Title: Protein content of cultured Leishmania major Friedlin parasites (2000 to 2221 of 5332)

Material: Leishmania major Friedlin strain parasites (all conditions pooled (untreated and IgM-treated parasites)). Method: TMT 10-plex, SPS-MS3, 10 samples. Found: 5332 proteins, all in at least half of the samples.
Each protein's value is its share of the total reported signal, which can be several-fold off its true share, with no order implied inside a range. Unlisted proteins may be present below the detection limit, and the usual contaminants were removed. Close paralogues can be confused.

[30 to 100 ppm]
* LmjF.01.0260 – Calmodulin-binding, putative
* LmjF.02.0260 – small GTP binding protein rab6-like protein
* LmjF.03.0140 – hypothetical protein, conserved
* LmjF.03.0320 – hypothetical protein, conserved
* LmjF.04.0170 – hypothetical protein, conserved in leishmania
* LmjF.04.0370 – hypothetical protein, conserved
* LmjF.04.0990 – hypothetical protein, conserved
* LmjF.05.0150 – hypothetical protein, conserved
* LmjF.05.0560 – hypothetical protein, conserved
* LmjF.05.0680 – sre-2/carboxylate carrier-like protein
* LmjF.05.0730 – hypothetical protein, conserved
* LmjF.05.0780 – hypothetical protein, conserved
* LmjF.05.0850 – zinc-finger of a C2HC-type, putative
* LmjF.05.1200 – prefoldin subunit, putative
* LmjF.05.1215 – surface antigen-like protein
* LmjF.06.0220 – hypothetical protein, conserved
* LmjF.06.0870 – protein arginine n-methyltransferase 7
* LmjF.06.1170 – mRNA transport regulator MTR2, putative
* LmjF.06.1260 – pteridine transporter, putative
* LmjF.07.0190 – protein phosphatase 2A, regulatory subunit B, putative
* LmjF.07.0590 – Sel1 repeat, putative
* LmjF.07.0710 – centrin, putative
* LmjF.07.0740 – hypothetical protein, conserved
* LmjF.08.0280 – ribosomal protein L2, putative
* LmjF.08.0440 – hypothetical protein, conserved
* LmjF.08.0620 – hypothetical protein, conserved
* LmjF.08.0860 – hypothetical protein, unknown function
* LmjF.09.0090 – RNA-binding protein 5-like protein
* LmjF.09.0610 – Glucosidase II beta subunit-like, putative
* LmjF.09.0890 – phospholipid transporting ATPase-like protein, putative
* LmjF.09.1140 – hypothetical protein, conserved
* LmjF.10.0195 – hypothetical protein, conserved
* LmjF.10.0219 – hypothetical protein, unknown function
* LmjF.10.0300 – kinetoplastid kinetochore protein 4, putative
* LmjF.10.0790 – hypothetical protein, conserved
* LmjF.10.1170 – small GTP-binding protein Rab7, putative
* LmjF.11.0870 – kinesin, putative
* LmjF.12.1200 – hypothetical protein, unknown function
* LmjF.13.0550 – Uncharacterized ACR, COG1678, putative
* LmjF.13.0970 – hypothetical protein, conserved
* LmjF.13.1530 – phospholipid-transporting ATPase 1-like protein
* LmjF.13.1560 – ras-like small GTPases, putative
* LmjF.13.1630 – mitochondrial DNA polymerase I protein D, putative
* LmjF.13.1680 – pyrroline-5-carboxylate reductase
* LmjF.14.0150 – 60S ribosomal protein, putative
* LmjF.14.0210 – Domain of unknown function (DUF4201), putative
* LmjF.14.0460 – cystathionine beta-lyase-like protein
* LmjF.14.0820 – Domain of unknown function (DUF4201), putative
* LmjF.14.0900 – protein phosphatase 2C-like protein
* LmjF.14.1340 – delta-4 fatty acid desaturase
* LmjF.14.1490 – synaptojanin (N-terminal domain), putative
* LmjF.15.0620 – hypothetical protein, conserved
* LmjF.15.0800 – hypothetical protein, conserved
* LmjF.15.0890 – ATP-binding cassette protein subfamily G, member 4, putative
* LmjF.15.0930 – calmodulin-like protein
* LmjF.15.1470 – ribosomal protein S6, putative
* LmjF.16.0010 – hypothetical protein, conserved
* LmjF.16.0140 – eukaryotic translation initiation factor 1A, putative
* LmjF.16.0510 – hypothetical protein, conserved
* LmjF.16.0960 – methyltransferase domain containing protein, putative
* LmjF.16.1065 – ubiquitin fold modifier protein, putative
* LmjF.17.0070 – ADP-ribosylation factor-like protein 1
* LmjF.17.0170 – WD domain, G-beta repeat, putative
* LmjF.17.0200 – receptor-type adenylate cyclase a
* LmjF.17.0470 – hypothetical protein, conserved
* LmjF.17.1460 – ferrochelatase-like protein
* LmjF.18.0850 – hypothetical protein, conserved
* LmjF.18.1100 – Ankyrin repeats (3 copies), putative
* LmjF.18.1150 – Zinc finger, C3HC4 type (RING finger), putative
* LmjF.18.1630 – hypothetical protein, conserved
* LmjF.19.0500 – hypothetical protein, conserved
* LmjF.19.0670 – U3 snoRNA-associated protein UTP11, putative
* LmjF.19.0740 – Vacuolar protein sorting protein 36 Vps36/EAP30/Vps36 family, putative
* LmjF.19.0970 – peptidyl-prolyl cis-trans isomerase, macrophage infectivity potentiator precursor, putative
* LmjF.20.0150 – Domain of unknown function (DUF1736), putative
* LmjF.20.0880 – transcription elongation factor 1 homolog
* LmjF.20.0940 – cyclophilin 15, putative
* LmjF.20.1710 – tRNA (Uracil-5-)-methyltransferase, putative
* LmjF.21.0873 – hypothetical protein, conserved
* LmjF.21.1300 – RF-1 domain containing protein, putative
* LmjF.22.0160 – hypothetical protein, conserved
* LmjF.22.0390 – DNA primase small subunit, putative
* LmjF.22.0870 – ribosomal protein L22p/L17e, putative
* LmjF.23.0260 – argininosuccinate synthase, putative
* LmjF.23.0350 – hypothetical protein, conserved
* LmjF.24.0110 – poly A polymerase regulatory subunit, putative
* LmjF.24.0300 – hypothetical protein, conserved
* LmjF.24.1490 – WD domain, G-beta repeat, putative
* LmjF.25.0190 – ubiquitin carboxyl-terminal hydrolase, putative
* LmjF.25.0600 – hypothetical protein, conserved
* LmjF.25.1050 – frataxin-like protein
* LmjF.25.1090 – magnesium transporter protein 2
* LmjF.25.1310 – hypothetical protein, conserved
* LmjF.25.1320 – Serine/threonine-protein phosphatase 2A, putative
* LmjF.25.1350 – hypothetical protein, conserved
* LmjF.25.1580 – casein kinase I, putative
* LmjF.25.1900 – phosphopantothenate--cysteine ligase, putative
* LmjF.25.2060 – Stage II sporulation protein E (SpoIIE), putative
* LmjF.25.2110 – KIF-1 binding protein C terminal, putative
* LmjF.26.0020 – methylmalonyl-coa epimerase-like protein
* LmjF.26.0200 – eukaryotic peptide chain release factor subunit 1, putative
* LmjF.26.0380 – Regulator of Vps4 activity in the MVB pathway, putative
* LmjF.26.0680 – Protein of unknown function (DUF2012), putative
* LmjF.26.0850 – hypothetical protein, conserved
* LmjF.26.1010 – hypothetical protein, conserved
* LmjF.26.1220 – hypothetical protein, conserved
* LmjF.26.1250 – Nucleolar protein 74, putative
* LmjF.26.1360 – hypothetical protein, conserved
* LmjF.26.1720 – hypothetical protein, conserved
* LmjF.26.1900 – hypothetical protein, conserved
* LmjF.26.2280 – nitrilase, putative
* LmjF.27.0070 – hypothetical protein, conserved
* LmjF.27.0210 – Vacuolar iron transporter 1, putative
* LmjF.27.0300 – methylmalonyl-coenzyme a mutase, putative
* LmjF.27.0630 – Mitochondrial SSU ribosomal protein, putative
* LmjF.27.0740 – NADH dehydrogenase
* LmjF.27.0750 – Stress responsive A/B Barrel Domain, putative
* LmjF.27.0820 – parallel beta-helix repeat, putative
* LmjF.27.1690 – mRNA export factor MEX67
* LmjF.28.0120 – DNA-direcetd RNA polymerase II, subunit 9, putative
* LmjF.28.0480 – carbonic anhydrase-like protein
* LmjF.28.1040 – hypothetical protein, unknown function
* LmjF.28.1130 – Amastin surface glycoprotein, putative
* LmjF.28.1510 – Protein of unknown function (DUF423), putative
* LmjF.28.1760 – Serine/threonine-protein kinase VPS15, putative
* LmjF.28.1940 – divalent cation transporter, putative
* LmjF.28.1970 – ribose 5-phosphate isomerase, putative
* LmjF.28.2160 – methyltransferase domain containing protein, putative
* LmjF.28.2390 – WW domain containing protein, putative
* LmjF.28.2440 – hypothetical protein, conserved
* LmjF.29.0140 – DNA-directed RNA polymerase II subunit 3, putative
* LmjF.29.0210 – hypothetical protein, conserved
* LmjF.29.0430 – hypothetical protein, conserved
* LmjF.29.0990 – hypothetical protein, conserved
* LmjF.29.1690 – Acyl-coenzyme A thioesterase, putative
* LmjF.29.2580 – hypothetical protein, conserved
* LmjF.30.1360 – serine/threonine protein kinase RIO2, putative
* LmjF.30.1590 – hypothetical protein, conserved
* LmjF.30.1790 – DNAJ domain protein, putative
* LmjF.30.1800 – queuine tRNA-ribosyltransferase, putative
* LmjF.30.2000 – intraflagellar transport (IFT) protein, putative
* LmjF.30.2360 – zinc-finger protein, conserved
* LmjF.30.2610 – RNA-binding protein, putative
* LmjF.30.2630 – replication factor C, subunit 2, putative
* LmjF.30.3260 – Ankyrin repeats (3 copies), putative
* LmjF.30.3620 – hypothetical protein, conserved
* LmjF.31.0510 – DnaJ domain containing protein, putative
* LmjF.31.0550 – hypothetical protein, conserved
* LmjF.31.0740 – Tir chaperone protein (CesT) family, putative
* LmjF.31.1100 – Domain of unknown function (DUF4498), putative
* LmjF.31.1650 – MYND finger, putative
* LmjF.31.2080 – hypothetical protein, conserved
* LmjF.31.2340 – p-nitrophenylphosphatase, putative
* LmjF.31.2560 – hypothetical protein, conserved
* LmjF.31.2860 – tousled-like kinase II, putative
* LmjF.31.2940 – squalene synthase, putative
* LmjF.32.0850 – polypyrimidine tract-binding protein, putative
* LmjF.32.0910 – Alpha/beta hydrolase family, putative
* LmjF.32.0960 – ubiquitin-conjugating enzyme protein, putative
* LmjF.32.1210 – pentatricopeptide repeat domain containing protein, putative
* LmjF.32.1280 – RNA polymerase-like protein, putative
* LmjF.32.2070 – phosphopantetheine adenylyltransferase, putative
* LmjF.32.2130 – RNA recognition motif. (a.k.a. RRM, RBD, or RNP domain), putative
* LmjF.32.2550 – adenosine monophosphate deaminase-like protein
* LmjF.32.2780 – Nucleoporin NUP109
* LmjF.32.2960 – DNA replication licensing factor MCM7, putative
* LmjF.32.3160 – Leucine Rich repeats (2 copies), putative
* LmjF.32.3860 – hypothetical protein, conserved
* LmjF.33.0210 – hypothetical protein, unknown function
* LmjF.33.0280 – hypothetical protein, conserved
* LmjF.33.0690 – hypothetical protein, conserved
* LmjF.33.0765 – hypothetical protein, conserved
* LmjF.33.1420 – amino acid permease-like protein
* LmjF.33.1920 – Phosphate transport (Pho88), putative
* LmjF.33.2150 – hypothetical protein, conserved
* LmjF.33.2280 – MYND finger, putative
* LmjF.33.2600 – enoyl-CoA hydratase/Enoyl-CoA isomerase/3- hydroxyacyl-CoA dehydrogenase, putative
* LmjF.34.0030 – serine/threonine-protein kinase NAK, putative
* LmjF.34.0210 – CS domain containing protein, putative
* LmjF.34.0590 – nuclear cap binding complex subunit CBP110, putative
* LmjF.34.0810 – serine/threonine-protein phosphatase PP1, putative
* LmjF.34.0870 – hypothetical protein, conserved
* LmjF.34.1050 – TPR repeat/SET domain containing protein, putative
* LmjF.34.1420 – hypothetical protein, conserved
* LmjF.34.2200 – thioredoxin, putative
* LmjF.34.2410 – Aminotransferase class IV, putative
* LmjF.34.2730 – GPI transamidase subunit 16, putative
* LmjF.34.2780 – 40S ribosomal protein S19 protein, putative
* LmjF.34.3140 – hypothetical protein, conserved
* LmjF.34.3460 – hypothetical protein, conserved
* LmjF.34.3520 – peroxisome biosynthesis protein-like protein
* LmjF.34.3680 – 50S ribosomal protein L13-like protein
* LmjF.34.4550 – cell differentiation protein-like protein
* LmjF.35.0300 – hypothetical protein, conserved
* LmjF.35.0990 – hypothetical protein, conserved
* LmjF.35.1260 – ATPase family associated with various cellular activities (AAA), putative
* LmjF.35.1470 – choline/ethanolamine kinase, putative
* LmjF.35.1960 – ribosomal protein L32-like protein
* LmjF.35.3250 – replication factor C, subunit 3, putative
* LmjF.35.3680 – ribulose-phosphate 3-epimerase, putative
* LmjF.35.3920 – hypothetical protein, conserved
* LmjF.35.5070 – hypothetical protein, conserved
* LmjF.36.0750 – hypothetical protein, conserved
* LmjF.36.0840 – zinc finger protein family member, putative
* LmjF.36.1120 – hypothetical protein, conserved
* LmjF.36.1170 – hypothetical protein, conserved
* LmjF.36.1400 – The ARF-like 2 binding protein BART, putative
* LmjF.36.1925 – 60S ribosomal protein L37a
* LmjF.36.2590 – membrane-bound acid phosphatase 2, putative
* LmjF.36.2700 – hypothetical protein, conserved
* LmjF.36.2850 – hypothetical protein, conserved
* LmjF.36.2870 – 40S ribosomal protein S24e
* LmjF.36.3180 – receptor-type adenylate cyclase a-like protein
* LmjF.36.3540 – Domain of unknown function (DUF3846)/TPR repeat, putative
* LmjF.36.3720 – Protein of unknown function (DUF498/DUF598), putative
* LmjF.36.3980 – RNA polymerase-associated protein CDC73, putative
* LmjF.36.4520 – hypothetical protein, conserved
* LmjF.36.4620 – hypothetical protein, conserved
* LmjF.36.5110 – Domain of unknown function (DUF4496), putative
* LmjF.36.5880 – ras-like small GTPases, putative
* LmjF.36.5890 – hypothetical protein, conserved
* LmjF.36.6520 – hypothetical protein, conserved